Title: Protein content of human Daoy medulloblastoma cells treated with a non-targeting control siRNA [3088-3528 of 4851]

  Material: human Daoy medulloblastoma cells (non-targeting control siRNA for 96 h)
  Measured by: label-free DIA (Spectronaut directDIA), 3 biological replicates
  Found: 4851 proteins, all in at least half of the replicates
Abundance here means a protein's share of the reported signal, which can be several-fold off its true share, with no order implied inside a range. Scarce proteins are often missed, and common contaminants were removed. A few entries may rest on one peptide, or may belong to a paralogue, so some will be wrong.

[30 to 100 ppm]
  ABCC1 Multidrug resistance-associated protein 1
  ADGRE5 Adhesion G protein-coupled receptor E5
  ALG8 Dolichyl pyrophosphate Glc1Man9GlcNAc2 alpha-1,3-glucosyltransferase
  ATP5MK ATP synthase F(0) complex subunit k, mitochondrial
  BAIAP2L1 BAR/IMD domain-containing adapter protein 2-like 1
  BCL10 B-cell lymphoma/leukemia 10
  C17orf75 Protein Njmu-R1
  CHUK Inhibitor of nuclear factor kappa-B kinase subunit alpha
  COMMD4 COMM domain-containing protein 4
  DDX50 ATP-dependent RNA helicase DDX50
  DNAJC19 Mitochondrial import inner membrane translocase subunit TIM14
  FASTKD2 FAST kinase domain-containing protein 2, mitochondrial
  GINS3 DNA replication complex GINS protein PSF3
  HLTF Helicase-like transcription factor
  IDH3G Isocitrate dehydrogenase [NAD] subunit gamma, mitochondrial
  ISCU Iron-sulfur cluster assembly enzyme ISCU
  ITPR3 Inositol 1,4,5-trisphosphate-gated calcium channel ITPR3
  L2HGDH L-2-hydroxyglutarate dehydrogenase, mitochondrial
  LPCAT1 Lysophosphatidylcholine acyltransferase 1
  MGLL Monoglyceride lipase
  MRPS25 Small ribosomal subunit protein mS25
  MSTO1 Protein misato homolog 1
  MYCBP c-Myc-binding protein
  PKN1 Serine/threonine-protein kinase N1
  PPA2 Inorganic pyrophosphatase 2, mitochondrial
  PRMT3 Protein arginine N-methyltransferase 3
  PTPN12 Tyrosine-protein phosphatase non-receptor type 12
  PTPN9 Tyrosine-protein phosphatase non-receptor type 9
  PURA Transcriptional activator protein Pur-alpha
  Q6ZSR9 Uncharacterized protein FLJ45252
  QTRT2 Queuine tRNA-ribosyltransferase accessory subunit 2
  RBX1 E3 ubiquitin-protein ligase RBX1
  RFC3 Replication factor C subunit 3
  RHOT2 Mitochondrial Rho GTPase 2
  SLAIN2 SLAIN motif-containing protein 2
  SPRYD7 SPRY domain-containing protein 7
  SREK1 Splicing regulatory glutamine/lysine-rich protein 1
  TACC1 Transforming acidic coiled-coil-containing protein 1
  TP53RK EKC/KEOPS complex subunit TP53RK
  TRAM1 Translocating chain-associated membrane protein 1
  UBR5 E3 ubiquitin-protein ligase UBR5
  UGT1A10 UDP-glucuronosyltransferase 1A10
  USP28 Ubiquitin carboxyl-terminal hydrolase 28
  USP48 Ubiquitin carboxyl-terminal hydrolase 48
  WDR33 pre-mRNA 3' end processing protein WDR33
  YJU2 Splicing factor YJU2

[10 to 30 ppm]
  ABCB8 Mitochondrial potassium channel ATP-binding subunit
  ABHD11 sn-1-specific diacylglycerol lipase ABHD11
  ABHD14B Putative protein-lysine deacylase ABHD14B
  ABRAXAS2 BRISC complex subunit Abraxas 2
  ACOT8 Acyl-coenzyme A thioesterase 8
  ACP2 Lysosomal acid phosphatase
  ADNP Activity-dependent neuroprotector homeobox protein
  AFF4 AF4/FMR2 family member 4
  AHCTF1 Protein ELYS
  AIFM2 Ferroptosis suppressor protein 1
  AKAP8L A-kinase anchor protein 8-like
  AKT1 RAC-alpha serine/threonine-protein kinase
  ALAD Delta-aminolevulinic acid dehydratase
  ANAPC1 Anaphase-promoting complex subunit 1
  ANKLE2 Ankyrin repeat and LEM domain-containing protein 2
  APOBEC3F DNA dC->dU-editing enzyme APOBEC-3F
  APOOL MICOS complex subunit MIC27
  APP Amyloid-beta precursor protein
  APPL1 DCC-interacting protein 13-alpha
  APPL2 DCC-interacting protein 13-beta
  APTX Aprataxin
  ARAF Serine/threonine-protein kinase A-Raf
  ARFGAP3 ADP-ribosylation factor GTPase-activating protein 3
  ARFIP2 Arfaptin-2
  ARHGAP18 Rho GTPase-activating protein 18
  ARHGEF7 Rho guanine nucleotide exchange factor 7
  ARIH1 E3 ubiquitin-protein ligase ARIH1
  ARK2N Protein ARK2N
  ARMCX2 Armadillo repeat-containing X-linked protein 2
  ARRB2 Beta-arrestin-2
  ARSB Arylsulfatase B
  ARVCF Splicing regulator ARVCF
  ASPSCR1 Tether containing UBX domain for GLUT4
  ATOX1 Copper transport protein ATOX1
  ATP2C1 Calcium-transporting ATPase type 2C member 1
  ATPAF1 ATP synthase mitochondrial F1 complex assembly factor 1
  ATXN2 Ataxin-2
  ATXN7L3B Ataxin-7-like protein 3B
  BASP1 Brain acid soluble protein 1
  BCKDHB 2-oxoisovalerate dehydrogenase subunit beta, mitochondrial
  BET1 BET1 homolog
  BMS1 Ribosome biogenesis protein BMS1 homolog
  BSDC1 BSD domain-containing protein 1
  BTAF1 TATA-binding protein-associated factor 172
  BUD23 18S rRNA (guanine-N(7))-methyltransferase
  C8orf33 UPF0488 protein C8orf33
  CANT1 Soluble calcium-activated nucleotidase 1
  CASK Peripheral plasma membrane protein CASK
  CBX1 Chromobox protein homolog 1
  CC2D1A Coiled-coil and C2 domain-containing protein 1A
  CCDC134 Coiled-coil domain-containing protein 134
  CCDC50 Coiled-coil domain-containing protein 50
  CCNH Cyclin-H
  CCNK Cyclin-K
  CD151 CD151 antigen
  CD276 CD276 antigen
  CDC16 Cell division cycle protein 16 homolog
  CDC25C M-phase inducer phosphatase 3
  CDK4 Cyclin-dependent kinase 4
  CFAP20 Cilia- and flagella-associated protein 20
  CFAP298 Cilia- and flagella-associated protein 298
  CGGBP1 CGG triplet repeat-binding protein 1
  CHMP7 Charged multivesicular body protein 7
  CIAO2B Cytosolic iron-sulfur assembly component 2B
  CIZ1 Cip1-interacting zinc finger protein
  CKS2 Cyclin-dependent kinases regulatory subunit 2
  CLCC1 Chloride channel CLIC-like protein 1
  CNPY3 Protein canopy homolog 3
  COG5 Conserved oligomeric Golgi complex subunit 5
  COG7 Conserved oligomeric Golgi complex subunit 7
  COIL Coilin
  COL3A1 Collagen alpha-1(III) chain
  COL4A1 Collagen alpha-1(IV) chain
  COMMD8 COMM domain-containing protein 8
  COMMD9 COMM domain-containing protein 9
  COPS7A COP9 signalosome complex subunit 7a
  COQ8A Atypical kinase COQ8A, mitochondrial
  CPPED1 Serine/threonine-protein phosphatase CPPED1
  CPSF4 Cleavage and polyadenylation specificity factor subunit 4
  CSNK1G2/CSNK1G3 Casein kinase I isoform gamma-2
  CT45A3/CT45A8/CT45A9/… Cancer/testis antigen family 45 member A3
  CUL5 Cullin-5
  CWC22 Pre-mRNA-splicing factor CWC22 homolog
  CYTH3/CYTH1/CYTH2 Cytohesin-3
  DAXX Death domain-associated protein 6
  DDX31 ATP-dependent DNA helicase DDX31
  DDX56 Probable ATP-dependent RNA helicase DDX56
  DEGS1 Sphingolipid delta(4)-desaturase DES1
  DESI1 Desumoylating isopeptidase 1
  DICER1 Endoribonuclease Dicer
  DMAC2L ATP synthase subunit s, mitochondrial
  DNPH1 5-hydroxymethyl-dUMP N-hydrolase
  DOCK4 Dedicator of cytokinesis protein 4
  DPH2 2-(3-amino-3-carboxypropyl)histidine synthase subunit 2
  DTX3L E3 ubiquitin-protein ligase DTX3L
  DUSP12 Dual specificity protein phosphatase 12
  EARS2 Nondiscriminating glutamyl-tRNA synthetase EARS2, mitochondrial
  EGLN1 Egl nine homolog 1
  EIPR1 EARP and GARP complex-interacting protein 1
  ELMO1 Engulfment and cell motility protein 1
  ENDOD1 Endonuclease domain-containing 1 protein
  ENG Endoglin
  EPHB4 Ephrin type-B receptor 4
  ERAL1 GTPase Era, mitochondrial
  ERLEC1 Endoplasmic reticulum lectin 1
  ERLIN1 Erlin-1
  ETV6 Transcription factor ETV6
  EXOSC1 Exosome complex component CSL4
  F11R Junctional adhesion molecule A
  FAM136A Protein FAM136A
  FECH Ferrochelatase, mitochondrial
  FHL1 Four and a half LIM domains protein 1
  FMR1 Fragile X messenger ribonucleoprotein 1
  FNBP1L Formin-binding protein 1-like
  FRYL Protein furry homolog-like
  FUCA1 Tissue alpha-L-fucosidase
  FUT8 Alpha-(1,6)-fucosyltransferase
  FXN Frataxin, mitochondrial
  GALK1 Galactokinase
  GALNT7 N-acetylgalactosaminyltransferase 7
  GATAD2A Transcriptional repressor p66-alpha
  GATAD2B Transcriptional repressor p66-beta
  GATC Glutamyl-tRNA(Gln) amidotransferase subunit C, mitochondrial
  GATD1 Glutamine amidotransferase-like class 1 domain-containing protein 1
  GCC1 GRIP and coiled-coil domain-containing protein 1
  GDAP2 Ganglioside-induced differentiation-associated protein 2
  GEMIN2 Gem-associated protein 2
  GGPS1 Geranylgeranyl pyrophosphate synthase
  GINS1 DNA replication complex GINS protein PSF1
  GINS2 DNA replication complex GINS protein PSF2
  GIT1 ARF GTPase-activating protein GIT1
  GLG1 Golgi apparatus protein 1
  GMEB1 Glucocorticoid modulatory element-binding protein 1
  GNL2 Nucleolar GTP-binding protein 2
  GNL3L Guanine nucleotide-binding protein-like 3-like protein
  GOLPH3L Golgi phosphoprotein 3-like
  GOSR2 Golgi SNAP receptor complex member 2
  GPATCH4 G patch domain-containing protein 4
  GPN3 GPN-loop GTPase 3
  GTF2E2 Transcription initiation factor IIE subunit beta
  GTF3C2 General transcription factor 3C polypeptide 2
  H6PD GDH/6PGL endoplasmic bifunctional protein
  HELLS Lymphoid-specific helicase
  HINT3 Adenosine 5'-monophosphoramidase HINT3
  HLCS Biotin--protein ligase
  HNRNPLL Heterogeneous nuclear ribonucleoprotein L-like
  HOOK3 Protein Hook homolog 3
  HS1BP3 HCLS1-binding protein 3
  HYPK Huntingtin-interacting protein K
  IAH1 Isoamyl acetate-hydrolyzing esterase 1 homolog
  IFIT3 Interferon-induced protein with tetratricopeptide repeats 3
  IFRD1 Interferon-related developmental regulator 1
  IGF2 Insulin-like growth factor 2
  INTS1 Integrator complex subunit 1
  INTS13 Integrator complex subunit 13
  JAGN1 Protein jagunal homolog 1
  KCMF1 E3 ubiquitin-protein ligase KCMF1
  KCT2 Keratinocyte-associated transmembrane protein 2
  KDELR1 ER lumen protein-retaining receptor 1
  KDSR 3-ketodihydrosphingosine reductase
  LARP7 La-related protein 7
  LDAH Lipid droplet-associated hydrolase
  LIMCH1 LIM and calponin homology domains-containing protein 1
  LLGL1 Lethal(2) giant larvae protein homolog 1
  LLPH Protein LLP homolog
  LPCAT4 Lysophospholipid acyltransferase LPCAT4
  LRRC57 Leucine-rich repeat-containing protein 57
  LRRC8A Volume-regulated anion channel subunit LRRC8A
  LRSAM1 E3 ubiquitin-protein ligase LRSAM1
  LSM14A Protein LSM14 homolog A
  MAIP1 m-AAA protease-interacting protein 1, mitochondrial
  MAN2C1 Alpha-mannosidase 2C1
  MAP2K4 Dual specificity mitogen-activated protein kinase kinase 4
  MAPKAPK2 MAP kinase-activated protein kinase 2
  MED14 Mediator of RNA polymerase II transcription subunit 14
  MED17 Mediator of RNA polymerase II transcription subunit 17
  METTL13 eEF1A lysine and N-terminal methyltransferase
  METTL3 N(6)-adenosine-methyltransferase catalytic subunit METTL3
  MFN1 Mitofusin-1
  MICAL1 [F-actin]-monooxygenase MICAL1
  MICOS13 MICOS complex subunit MIC13
  MKRN2 E3 ubiquitin-protein ligase makorin-2
  MMGT1 ER membrane protein complex subunit 5
  MON1B Vacuolar fusion protein MON1 homolog B
  MPC2 Mitochondrial pyruvate carrier 2
  MRPL1 Large ribosomal subunit protein uL1m
  MRPL2 Large ribosomal subunit protein uL2m
  MRPL20 Large ribosomal subunit protein bL20m
  MRPL22 Large ribosomal subunit protein uL22m
  MRPL43 Large ribosomal subunit protein mL43
  MRPL46 Large ribosomal subunit protein mL46
  MRPL53 Large ribosomal subunit protein mL53
  MRPS31 Small ribosomal subunit protein mS31
  MSI2 RNA-binding protein Musashi homolog 2
  MT-ND4 NADH-ubiquinone oxidoreductase chain 4
  MT-ND5 NADH-ubiquinone oxidoreductase chain 5
  MTARC2 Mitochondrial amidoxime reducing component 2
  MTFP1 Mitochondrial fission process protein 1
  MTIF2 Translation initiation factor IF-2, mitochondrial
  MTMR6 Phosphatidylinositol-3,5-bisphosphate 3-phosphatase MTMR6
  MTOR Serine/threonine-protein kinase mTOR
  MTR Methionine synthase
  MVD Diphosphomevalonate decarboxylase
  MXRA7 Matrix-remodeling-associated protein 7
  MYO9B Unconventional myosin-IXb
  NAA20 N-alpha-acetyltransferase 20
  NACC1 Nucleus accumbens-associated protein 1
  NAF1 H/ACA ribonucleoprotein complex non-core subunit NAF1
  NARS2 Asparaginyl-tRNA synthetase
  NCAPD3 Condensin-2 complex subunit D3
  NCBP3 Nuclear cap-binding protein subunit 3
  NDRG1 Protein NDRG1
  NDUFA7 NADH dehydrogenase [ubiquinone] 1 alpha subcomplex subunit 7
  NFATC2IP NFATC2-interacting protein
  NFIC Nuclear factor 1 C-type
  NFS1 Cysteine desulfurase
  NFU1 NFU1 iron-sulfur cluster scaffold homolog, mitochondrial
  NFYC Nuclear transcription factor Y subunit gamma
  NGDN Neuroguidin
  NOB1 RNA-binding protein NOB1
  NOC3L Nucleolar complex protein 3 homolog
  NOL6 Nucleolar protein 6
  NOP53 Ribosome biogenesis protein NOP53
  NR3C1 Glucocorticoid receptor
  NUDT1 Oxidized purine nucleoside triphosphate hydrolase
  NUDT16 U8 snoRNA-decapping enzyme
  NUMB Protein numb homolog
  NUS1 Dehydrodolichyl diphosphate synthase complex subunit NUS1
  OGFR Opioid growth factor receptor
  ORC2 Origin recognition complex subunit 2
  ORC3 Origin recognition complex subunit 3
  OSBPL3 Oxysterol-binding protein-related protein 3
  OTULIN Ubiquitin thioesterase otulin
  PALS1 Protein PALS1
  PAPSS2 Bifunctional 3'-phosphoadenosine 5'-phosphosulfate synthase 2
  PARN Poly(A)-specific ribonuclease PARN
  PBRM1 Protein polybromo-1
  PCM1 Pericentriolar material 1 protein
  PCYT2 Ethanolamine-phosphate cytidylyltransferase
  PDCD1LG2 Programmed cell death 1 ligand 2
  PDCD2L Programmed cell death protein 2-like
  PDCL Phosducin-like protein
  PHC2 Polyhomeotic-like protein 2
  PHF6 PHD finger protein 6
  PIK3C3 Phosphatidylinositol 3-kinase catalytic subunit type 3
  PIP4K2A Phosphatidylinositol 5-phosphate 4-kinase type-2 alpha
  PIP4P1 Type 1 phosphatidylinositol 4,5-bisphosphate 4-phosphatase
  PLAU Urokinase-type plasminogen activator
  PLK1 Serine/threonine-protein kinase PLK1
  PLRG1 Pleiotropic regulator 1
  POFUT2 GDP-fucose protein O-fucosyltransferase 2
  POGLUT3 Protein O-glucosyltransferase 3
  POLA1 DNA polymerase alpha catalytic subunit
  POLE3 DNA polymerase epsilon subunit 3
  POLR1E DNA-directed RNA polymerase I subunit RPA49
  POLR2G DNA-directed RNA polymerase II subunit RPB7
  POLRMT DNA-directed RNA polymerase, mitochondrial
  POMP Proteasome maturation protein
  PPIL2 RING-type E3 ubiquitin-protein ligase PPIL2
  PPIL3 Peptidyl-prolyl cis-trans isomerase-like 3
  PPIP5K2 Inositol hexakisphosphate and diphosphoinositol-pentakisphosphate kinase 2
  PPM1B Protein phosphatase 1B
  PPP1R2 Protein phosphatase inhibitor 2
  PPT2 Lysosomal thioesterase PPT2
  PRCP Lysosomal Pro-X carboxypeptidase
  PREB Guanine nucleotide-exchange factor SEC12
  PREPL Prolyl endopeptidase-like
  PRKD1 Serine/threonine-protein kinase D1
  PRKD2 Serine/threonine-protein kinase D2
  PRKRA Interferon-inducible double-stranded RNA-dependent protein kinase activator A
  PRPF38A Pre-mRNA-splicing factor 38A
  PRPF39 Pre-mRNA-processing factor 39
  PSMG4 Proteasome assembly chaperone 4
  PTPN2 Tyrosine-protein phosphatase non-receptor type 2
  PTX3 Pentraxin-related protein PTX3
  PUDP Pseudouridine-5'-phosphatase
  PYGL Glycogen phosphorylase, liver form
  RAB22A Ras-related protein Rab-22A
  RABEP1 Rab GTPase-binding effector protein 1
  RABGAP1 Rab GTPase-activating protein 1
  RABGEF1 Rab5 GDP/GTP exchange factor
  RAP2B Ras-related protein Rap-2b
  RBM22 Pre-mRNA-splicing factor RBM22
  RBM34 RNA-binding protein 34
  RBM5 RNA-binding protein 5
  RBP1 Retinol-binding protein 1
  RCOR1 REST corepressor 1
  RELCH RAB11-binding protein RELCH
  RETSAT All-trans-retinol 13,14-reductase
  RFTN1 Raftlin
  RHOT1 Mitochondrial Rho GTPase 1
  RIGI Antiviral innate immune response receptor RIG-I
  RING1 E3 ubiquitin-protein ligase RING1
  RNF40 E3 ubiquitin-protein ligase BRE1B
  RPF1 Ribosome production factor 1
  RRAGA Ras-related GTP-binding protein A
  RRP15 RRP15-like protein
  RSL24D1 Probable ribosome biogenesis protein RLP24
  RWDD4 RWD domain-containing protein 4
  RXRB Retinoic acid receptor RXR-beta
  SAMHD1 Deoxynucleoside triphosphate triphosphohydrolase SAMHD1
  SAP130 Histone deacetylase complex subunit SAP130
  SCAF8 SR-related and CTD-associated factor 8
  SELENOF Selenoprotein F
  SELENOT Thioredoxin reductase-like selenoprotein T
  SEPTIN6 Septin-6
  SETD7 Histone-lysine N-methyltransferase SETD7
  SFSWAP Splicing factor, suppressor of white-apricot homolog
  SHCBP1 SHC SH2 domain-binding protein 1
  SLC12A2 Solute carrier family 12 member 2
  SLC12A9 Solute carrier family 12 member 9
  SLC30A9 Proton-coupled zinc antiporter SLC30A9, mitochondrial
  SLC35E1 Solute carrier family 35 member E1
  SLC38A1 Sodium-coupled neutral amino acid symporter 1
  SLC5A6 Sodium-dependent multivitamin transporter
  SMARCAD1 SWI/SNF-related matrix-associated actin-dependent regulator of chromatin subfamily A containing DEAD/H box 1
  SMC5 Structural maintenance of chromosomes protein 5
  SNCA Alpha-synuclein
  SNX15 Sorting nexin-15
  SPC25 Kinetochore protein Spc25
  SPCS1 Signal peptidase complex subunit 1
  SPG21 Maspardin
  SPIN1 Spindlin-1
  SPOUT1 28S rRNA (uridine-N(3))-methyltransferase
  SSBP3 Single-stranded DNA-binding protein 3
  STAT2 Signal transducer and activator of transcription 2
  STAT5A Signal transducer and activator of transcription 5A
  STIM1 Stromal interaction molecule 1
  STK38L Serine/threonine-protein kinase 38-like
  STX4 Syntaxin-4
  SUN1 SUN domain-containing protein 1
  SUPT6H Transcription elongation factor SPT6
  SYNM Synemin
  SYNPO Synaptopodin
  TAB1 TGF-beta-activated kinase 1 and MAP3K7-binding protein 1
  TAB2 TGF-beta-activated kinase 1 and MAP3K7-binding protein 2
  TAF9/TAF9B Transcription initiation factor TFIID subunit 9
  TANC1 Protein TANC1
  TAOK1 Serine/threonine-protein kinase TAO1
  TBC1D10A TBC1 domain family member 10A
  TBC1D2 TBC1 domain family member 2A
  TFIP11 Tuftelin-interacting protein 11
  THADA tRNA (32-2'-O)-methyltransferase regulator THADA
  TIMP3 Metalloproteinase inhibitor 3
  TLE3 Transducin-like enhancer protein 3
  TMBIM6 Bax inhibitor 1
  TMEM11 Transmembrane protein 11, mitochondrial
  TMEM205 Transmembrane protein 205
  TMEM30A Cell cycle control protein 50A
  TMEM41A Transmembrane protein 41A
  TNPO2 Transportin-2
  TOMM7 Mitochondrial import receptor subunit TOM7 homolog
  TPST1 Protein-tyrosine sulfotransferase 1
  TRIM56 E3 ubiquitin-protein ligase TRIM56
  TRIP11 Thyroid receptor-interacting protein 11
  TRMT5 tRNA (guanine(37)-N(1))-methyltransferase
  TRNT1 CCA tRNA nucleotidyltransferase 1, mitochondrial
  TSEN15 tRNA-splicing endonuclease subunit Sen15
  TSSC4 U5 small nuclear ribonucleoprotein TSSC4
  TTC5 Tetratricopeptide repeat protein 5
  TTI1 TELO2-interacting protein 1 homolog
  TXLNG Gamma-taxilin
  UBL4A Ubiquitin-like protein 4A
  UBL7 Ubiquitin-like protein 7
  UNC119B Protein unc-119 homolog B
  UPF3B Regulator of nonsense transcripts 3B
  UQCRH Cytochrome b-c1 complex subunit 6, mitochondrial
  URB1 Nucleolar pre-ribosomal-associated protein 1
  USP22 Ubiquitin carboxyl-terminal hydrolase 22
  USP24 Ubiquitin carboxyl-terminal hydrolase 24
  USP47 Ubiquitin carboxyl-terminal hydrolase 47
  VIRMA Protein virilizer homolog
  VPS37B Vacuolar protein sorting-associated protein 37B
  VPS4A Vacuolar protein sorting-associated protein 4A
  VPS51 Vacuolar protein sorting-associated protein 51 homolog
  WASH3P/WASH2P Putative WAS protein family homolog 3
  WASHC2A WASH complex subunit 2A
  WBP2 WW domain-binding protein 2
  WDR11 WD repeat-containing protein 11
  WDR4 tRNA (guanine-N(7)-)-methyltransferase non-catalytic subunit WDR4
  WDR43 WD repeat-containing protein 43
  WDR75 WD repeat-containing protein 75
  WIPI2 WD repeat domain phosphoinositide-interacting protein 2
  XRCC4 DNA repair protein XRCC4
  ZBTB8OS Protein archease
  ZC3H14 Zinc finger CCCH domain-containing protein 14
  ZC3H4 Zinc finger CCCH domain-containing protein 4
  ZC3H7B Zinc finger CCCH domain-containing protein 7B
  ZC3HAV1L Zinc finger CCCH-type antiviral protein 1-like
  ZFAND1 AN1-type zinc finger protein 1
  ZFR Zinc finger RNA-binding protein
  ZFYVE26 Zinc finger FYVE domain-containing protein 26
  ZMIZ2 Zinc finger MIZ domain-containing protein 2
  ZNG1B/ZNG1A Zinc-regulated GTPase metalloprotein activator 1B
  ZWILCH Protein zwilch homolog